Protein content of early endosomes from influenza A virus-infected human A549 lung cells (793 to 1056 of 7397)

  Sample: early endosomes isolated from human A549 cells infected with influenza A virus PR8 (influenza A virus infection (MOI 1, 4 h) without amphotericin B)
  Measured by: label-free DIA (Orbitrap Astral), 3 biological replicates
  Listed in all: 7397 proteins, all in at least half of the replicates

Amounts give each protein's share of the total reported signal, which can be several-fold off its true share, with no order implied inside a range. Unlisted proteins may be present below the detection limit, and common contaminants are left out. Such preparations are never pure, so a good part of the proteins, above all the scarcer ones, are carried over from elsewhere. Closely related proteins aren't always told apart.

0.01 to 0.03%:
  AARS1  usual location: cytoplasm and nucleus
  ABCE1  usual location: cytoplasm and mitochondrion
  ABI2  usual location: cytoplasm and nucleus
  ACOT7  usual location: cytoplasm and cytosol
  ACT
  ACTA1  usual location: cytoplasm and cytoskeleton
  ADGRE5  usual location: cell membrane and secreted
  ADPGK  usual location: secreted
  AFDN  usual location: cell junction and adherens junction
  AGFG1  usual location: nucleus and cytoplasmic vesicle
  AGPS  usual location: peroxisome
  AK2  usual location: mitochondrion
  AKR1C2  usual location: cytoplasm and cytosol
  AMIGO2  usual location: cell membrane and nucleus
  ARHGEF1  usual location: cytoplasm and membrane
  ARL8A  usual location: late endosome membrane and lysosome
  ATG9A  usual location: preautophagosomal structure membrane and cytoplasmic vesicle
  ATIC  usual location: cytoplasm and cytosol
  ATP13A3  usual location: recycling endosome membrane and early endosome membrane
  ATP2C1  usual location: Golgi
  ATP5F1A  usual location: mitochondrion and cell membrane
  ATP5MG  usual location: mitochondrion
  B2M  usual location: secreted and cell surface
  BCAM  usual location: cell membrane
  BET1L  usual location: Golgi
  BLVRA  usual location: cytoplasm and cytosol
  BLVRB  usual location: cytoplasm
  BUB3  usual location: nucleus and chromosome
  C3  usual location: secreted and cell surface
  CACNA2D1  usual location: membrane and cell membrane
  CACYBP  usual location: nucleus and cytoplasm
  CAND1  usual location: cytoplasm and nucleus
  CAPN7  usual location: nucleus
  CARHSP1  usual location: cytoplasm and p-body
  CAT  usual location: peroxisome
  CAVIN2  usual location: cytoplasm and cytosol
  CD63  usual location: cell membrane and lysosome
  CKAP5  usual location: cytoplasm and cytoskeleton
  CLIC1  usual location: nucleus and cytoplasm
  CLPTM1L  usual location: endoplasmic reticulum
  CNIH4  usual location: membrane and endoplasmic reticulum
  COLGALT1  usual location: endoplasmic reticulum
  COPB2  usual location: cytoplasm and cytosol
  COPE  usual location: cytoplasm and Golgi
  COPZ1  usual location: cytoplasm and Golgi
  COX4I1  usual location: mitochondrion
  CPNE3  usual location: nucleus and cytoplasm
  CSGALNACT1  usual location: Golgi
  CTSL  usual location: lysosome and apical cell membrane
  CTSS  usual location: lysosome and secreted
  CYB5A  usual location: endoplasmic reticulum and microsome membrane
  CYP4F11  usual location: endoplasmic reticulum and microsome membrane
  CYRIB  usual location: membrane and mitochondrion
  DAPK1  usual location: cytoplasm and cytoskeleton
  DIPK2A  usual location: cytoplasmic vesicle and copi-coated vesicle
  DNAJC5  usual location: cytoplasm and cytosol
  DYNC1H1  usual location: cytoplasm and cytoskeleton
  EDIL3  usual location: secreted
  EEA1  usual location: cytoplasm and early endosome membrane
  EFR3A  usual location: cell membrane and cytoplasm
  EHD1  usual location: recycling endosome membrane and early endosome membrane
  EIF2S3  usual location: cytoplasm and cytosol
  EIF4H  usual location: cytoplasm and perinuclear region
  EIF5  usual location: cytoplasm
  ENTPD6  usual location: Golgi and secreted
  EPRS1  usual location: cytoplasm and cytosol
  EWSR1  usual location: nucleus and cytoplasm
  EXOC4  usual location: midbody and midbody ring
  EXOC5  usual location: cytoplasm and midbody
  FADS2  usual location: endoplasmic reticulum
  FHL2  usual location: cytoplasm and nucleus
  FKBP4  usual location: cytoplasm and cytosol
  FMNL2  usual location: cytoplasm
  FUT8  usual location: Golgi
  G3BP1  usual location: cytoplasm and cytosol
  GALNT10  usual location: Golgi
  GBF1  usual location: Golgi and endoplasmic reticulum
  GDI2  usual location: cytoplasm and membrane
  GLIPR2  usual location: Golgi
  GLRX3  usual location: cytoplasm and cytosol
  GNAI3  usual location: cytoplasm and cell membrane
  GOLGA4  usual location: cytoplasm and Golgi
  GOLT1B  usual location: Golgi
  GORASP2  usual location: Golgi and endoplasmic reticulum
  GOSR1  usual location: Golgi
  GOSR2  usual location: Golgi and endoplasmic reticulum
  GSTK1  usual location: peroxisome
  GSTO1  usual location: cytoplasm and cytosol
  H3-7  usual location: nucleus and chromosome
  HARS1  usual location: cytoplasm
  HIP1  usual location: cytoplasm and nucleus
  HMOX2  usual location: microsome membrane and endoplasmic reticulum
  HNRNPA3  usual location: nucleus
  HNRNPC  usual location: nucleus
  HSPA6
  HSPA9  usual location: mitochondrion and nucleus
  HSPH1  usual location: cytoplasm
  IDH1  usual location: cytoplasm and cytosol
  IGSF8  usual location: cell membrane
  ILF3  usual location: nucleus and nucleolus
  IMPDH2  usual location: cytoplasm and nucleus
  INPP5A  usual location: cell membrane and cell projection
  IQGAP3
  ITM2C  usual location: lysosome and cell membrane
  JTB  usual location: membrane and mitochondrion
  KARS1  usual location: cytoplasm and cytosol
  KCT2  usual location: membrane
  KIDINS220  usual location: membrane and late endosome
  KIF5B  usual location: cytoplasm and cytoskeleton
  LAMC1  usual location: secreted and extracellular space
  LCN2  usual location: secreted and cytoplasmic granule lumen
  LGALS3BP  usual location: secreted and extracellular space
  LIMA1  usual location: cytoplasm and cell junction
  LLGL2  usual location: cytoplasm
  LMNA  usual location: nucleus and nucleoplasm
  LMNB1  usual location: nucleus
  LNPK  usual location: endoplasmic reticulum
  LRRC59  usual location: microsome membrane and endoplasmic reticulum
  LSG1  usual location: cytoplasm and endoplasmic reticulum
  LTV1  usual location: cytoplasm
  MAP4  usual location: cytoplasm and cytoskeleton
  MDH2  usual location: mitochondrion
  MESD  usual location: endoplasmic reticulum
  MGRN1  usual location: early endosome and cytoplasm
  MGST3  usual location: mitochondrion
  MPDU1  usual location: membrane
  MPDZ  usual location: cell membrane and apical cell membrane
  MTCH2  usual location: mitochondrion
  MYO10  usual location: cytoplasm and cytosol
  NACA  usual location: cytoplasm and nucleus
  NAF1
  NAP1L4  usual location: nucleus and cytoplasm
  NCCRP1  usual location: cytoplasm
  NCKAP1  usual location: cell membrane and cell projection
  NCLN  usual location: endoplasmic reticulum
  NDFIP1  usual location: endosome membrane and Golgi
  NDST1  usual location: Golgi
  NPC2  usual location: secreted and endoplasmic reticulum
  NUMBL  usual location: cytoplasm
  NUP93  usual location: nucleus and nuclear pore complex
  NUTF2  usual location: cytoplasm and cytosol
  OSBPL8  usual location: endoplasmic reticulum and nucleus
  PACC1  usual location: cell membrane
  PAFAH1B3  usual location: cytoplasm
  PALLD  usual location: cytoplasm and cytoskeleton
  PARD3  usual location: cytoplasm and endomembrane system
  PAX1  usual location: nucleus
  PDE8A
  PGK1  usual location: cytoplasm and cytosol
  PICALM  usual location: cell membrane and membrane
  PKP2  usual location: nucleus and cell junction
  PKP4  usual location: cell junction and desmosome
  PLD2  usual location: cell membrane
  PLXNA1  usual location: cell membrane
  PPP1R12A  usual location: cytoplasm and cytoskeleton
  PPP1R9B  usual location: cytoplasm and cytoskeleton
  PPP3CA  usual location: cytoplasm and cell membrane
  PRKCD  usual location: cytoplasm and perinuclear region
  PRNP  usual location: cell membrane and Golgi
  PSEN1  usual location: endoplasmic reticulum and Golgi
  PSMA3  usual location: cytoplasm and nucleus
  PSMA7  usual location: cytoplasm and nucleus
  PSMB1  usual location: cytoplasm and nucleus
  PSMB2  usual location: cytoplasm and nucleus
  PSMB5  usual location: cytoplasm and nucleus
  PSMC2  usual location: cytoplasm
  PSMC3  usual location: cytoplasm and nucleus
  PSMC4  usual location: cytoplasm and nucleus
  PTPN11  usual location: cytoplasm and nucleus
  PTPRA  usual location: cell membrane and cell junction
  RAB11FIP1  usual location: recycling endosome and cytoplasmic vesicle
  RAB11FIP5  usual location: cytoplasm and recycling endosome membrane
  RAB33B  usual location: Golgi and preautophagosomal structure membrane
  RAB3D  usual location: cell membrane
  RAC1  usual location: cell membrane and melanosome
  RAI14  usual location: cytoplasm and cytoskeleton
  RALA  usual location: cell membrane and cleavage furrow
  RGS19  usual location: membrane
  RHOG  usual location: cell membrane
  RNF149  usual location: membrane
  RNF167  usual location: lysosome and endosome membrane
  RP2  usual location: cell membrane and cell projection
  RPL15  usual location: cytoplasm
  RPL28  usual location: cytoplasm
  RPL3  usual location: nucleus and nucleolus
  RPL32  usual location: cytoplasm
  RPL36  usual location: cytoplasm and cytosol
  RPL5  usual location: cytoplasm and nucleus
  RPS13  usual location: cytoplasm and nucleus
  RPS27L
  RUVBL2  usual location: nucleus and nucleoplasm
  SCAMP1  usual location: Golgi and recycling endosome membrane
  SCCPDH
  SEC61A1  usual location: endoplasmic reticulum
  SEC61B  usual location: endoplasmic reticulum
  SF3B2  usual location: nucleus
  SF3B3  usual location: nucleus
  SGCD  usual location: cell membrane and sarcolemma
  SGSH  usual location: lysosome
  SH3BGRL  usual location: cytoplasm and cytosol
  SIRPA  usual location: membrane
  SLC12A9  usual location: cell membrane and lysosome
  SLC16A2  usual location: cell membrane and apical cell membrane
  SLC18B1  usual location: cytoplasmic vesicle and secretory vesicle membrane
  SLC20A1  usual location: cell membrane
  SLC27A2  usual location: endoplasmic reticulum and peroxisome
  SLC27A4  usual location: endoplasmic reticulum
  SLC38A1  usual location: cell membrane
  SLC4A7  usual location: basolateral cell membrane and apical cell membrane
  SLC52A2  usual location: cell membrane
  SLC9A6  usual location: endosome membrane and recycling endosome membrane
  SLCO4A1  usual location: cell membrane
  SMAGP  usual location: cell membrane and cytoplasmic vesicle membrane
  SNRPD3  usual location: cytoplasm and cytosol
  SNX1  usual location: endosome membrane and Golgi
  SNX17  usual location: cytoplasm and early endosome
  SNX27  usual location: early endosome membrane and cytoplasm
  SOD2  usual location: mitochondrion
  SPCS3  usual location: endoplasmic reticulum
  SPP1  usual location: secreted
  SRSF9  usual location: nucleus
  ST3GAL4  usual location: Golgi and secreted
  STARD3  usual location: late endosome membrane
  STBD1  usual location: preautophagosomal structure membrane and endoplasmic reticulum
  STRAP  usual location: cytoplasm and nucleus
  STXBP5  usual location: cytoplasm and cell membrane
  SUMF2  usual location: endoplasmic reticulum
  SYNJ2BP  usual location: mitochondrion
  TARS1  usual location: cytoplasm
  TAX1BP1  usual location: cytoplasm and mitochondrion
  THBS1  usual location: secreted and cell surface
  THEM6  usual location: secreted
  TLN1  usual location: cell projection and ruffle membrane
  TMEM179B  usual location: membrane
  TMEM184C  usual location: membrane
  TMEM201  usual location: nucleus and cytoplasm
  TMEM205  usual location: membrane
  TMEM43  usual location: endoplasmic reticulum and nucleus
  TMEM63B  usual location: cell membrane and endoplasmic reticulum
  TMEM87A  usual location: cell membrane and Golgi
  TNFAIP2
  TNFRSF10A  usual location: cell membrane and membrane raft
  TNKS1BP1  usual location: nucleus and cytoplasm
  TOMM40  usual location: mitochondrion
  TOR3A  usual location: cytoplasm and endoplasmic reticulum
  TPD52L2
  TPM1  usual location: cytoplasm and cytoskeleton
  TRAM1  usual location: endoplasmic reticulum
  TSG101  usual location: cytoplasm and early endosome membrane
  TSPAN15  usual location: cell membrane and late endosome membrane
  TTC5  usual location: nucleus and cytoplasm
  UBQLN1  usual location: cytoplasm and nucleus
  UBTF  usual location: nucleus and nucleolus
  VAPB  usual location: endoplasmic reticulum
  VDAC3  usual location: mitochondrion and membrane
  VLDLR  usual location: cell membrane and membrane
  VPS26B  usual location: cytoplasm and membrane
  VPS45  usual location: Golgi and endosome membrane
  WBP11  usual location: nucleus and cytoplasm
  WBP2  usual location: cytoplasm and nucleus
  YBX3  usual location: cytoplasm and nucleus
  YIF1A  usual location: endoplasmic reticulum and Golgi
  ZDHHC13  usual location: Golgi and cytoplasmic vesicle membrane
  ZNF207  usual location: nucleus and chromosome